# GPN2, GPN-loop GTPase 2 in Homo sapiens [Q9H9Y4]

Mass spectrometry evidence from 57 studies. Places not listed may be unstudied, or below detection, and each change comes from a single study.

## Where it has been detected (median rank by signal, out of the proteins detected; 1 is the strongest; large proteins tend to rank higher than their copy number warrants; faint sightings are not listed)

• jejunal enterocytes | no. 1200 of 6200 (1 study)
• GP2d cells | no. 2200 of 6700 (1 study)
• high-grade glioma | no. 2400 of 4600 (1 study)
• blastocyst | no. 2700 of 5800 (1 study)
• iPSC-derived dopaminergic neurons | no. 3500 of 8800 (1 study)
• jejunal mucosa | no. 3200 of 6400 (1 study)
• T2 cells | no. 2900 of 4700 (1 study)
• colon cancer cells | no. 3500 of 6100 (1 study)
• HEK293T cells | no. 4100 of 8100 (3 studies, 3300 to 4600)
• pluripotent stem cells | no. 3400 of 5600 (1 study)
• HT-1080 cells | no. 4100 of 8200 (1 study)
• germinal vesicle oocytes | no. 3800 of 6000 (1 study)
• endothelial colony forming cells | no. 4400 of 8300 (1 study)
• HMC3 cells | no. 4500 of 8200 (1 study)
• CD8+ CAR-T cells | no. 4100 of 6400 (1 study)
• LM2 cells | no. 4500 of 7400 (1 study)
• telencephalic organoids | no. 4000 of 5900 (1 study)
• HL-60 cells | no. 4000 of 5900 (1 study)
• SW1463 cells | no. 4900 of 8600 (1 study)
• HepG2 cells | no. 4800 of 8300 (2 studies, 4200 to 5500)
• PSN1 cells | no. 5100 of 8900 (1 study)
• HFFF-TERT fibroblasts (Homo sapiens with Human betaherpesvirus 5) | no. 4300 of 6200 (1 study)
• A673 cells | no. 4400 of 6300 (1 study)
• PC-3 cells | no. 5300 of 9000 (1 study)
• K562 cells | no. 4700 of 6900 (5 studies, 570 to 5700)
• kidney tubular epithelial cells | no. 5400 of 9200 (1 study)
• iPSC-derived macrophages | no. 5400 of 9100 (1 study)
• cerebral organoids | no. 5000 of 7800 (1 study)
• A375 cells | no. 5200 of 8100 (3 studies, 4900 to 6100)
• 1321N1 cells | no. 6100 of 11000 (1 study)
• RC-K8 cells | no. 5200 of 7800 (1 study)
• SW480 cells | no. 5600 of 8800 (2 studies, 4900 to 6300)
• HCT116 cells | no. 6300 of 11000 (1 study)
• HMy2.C1R cells | no. 5400 of 7700 (1 study)
• embryonic stem cells | no. 6000 of 9300 (2 studies, 5900 to 6200)
• MIA PaCa-2 cells | no. 5800 of 8600 (1 study)
• prefrontal cortex | no. 5800 of 8500 (1 study)
• brain endothelial cells | no. 5900 of 8500 (1 study)
• lymphoma cell lines | no. 6200 of 9100 (1 study)
• MCF7 cells | no. 6100 of 8900 (1 study)
• iPSC-derived cardiomyocytes | no. 6800 of 11000 (1 study)
• foreskin fibroblasts | no. 6200 of 8800 (1 study)
• colorectal tumor | no. 6700 of 10000 (1 study)
• Merkel cell carcinoma xenograft tumor (Homo sapiens with Mus musculus) | no. 7100 of 11000 (1 study)
• Huh7 cells | no. 7100 of 11000 (1 study)
• SK-MEL-28 cells | no. 7400 of 11000 (1 study)

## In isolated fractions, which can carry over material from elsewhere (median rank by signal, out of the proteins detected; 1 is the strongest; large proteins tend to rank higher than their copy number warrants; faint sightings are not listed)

• neuroblastoma xenograft, plasma membrane | no. 790 of 4400 (1 study)

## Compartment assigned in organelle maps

• cytosol | U2OS cells, HEK293 cells

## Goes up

• human induced pluripotent stem cells 201B7 vs human dermal fibroblasts HDF1388 in culture | iPSC 201B7 vs parental dermal fibroblasts | 2.7x (n=3)
• human K029A melanoma cells | chronic BRAF-inhibitor resistant vs parental, both DMSO-treated | 1.6x (n=3)
• human K562 cells stably transduced with a lentiviral vector | LIN28A overexpression vs empty vector | 1.5x (n=3)

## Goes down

• human DLD-1 colorectal cancer cells | WEHI-092 (10 µM, 6 h) vs DMSO | 1.7x (n=5)
• human DLD-1 colorectal adenocarcinoma cells | WEHI-092 (6 h) vs DMSO | 1.7x (n=5)
• patient-derived GNS166 glioma stem cells cultured as adherent neural stem cell cultures | 5 µM FRB44 vs untreated | 1.8x (n=4)
• patient-derived GNS166 glioma stem cells cultured as adherent neural stem cell cultures | 5 µM FRB56 vs untreated | 1.9x (n=4)
• human HepG2 hepatoma cells | acetaminophen vs DMSO vehicle | 2x (n=3)

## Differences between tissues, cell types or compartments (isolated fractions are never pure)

• Homo sapiens CD4+ T cells | nucleus vs cytosol, resting cells | 5x lower (n=3)
• Homo sapiens CD4+ T cells | membrane/organelle fraction vs cytosol, resting cells | 3x lower (n=3)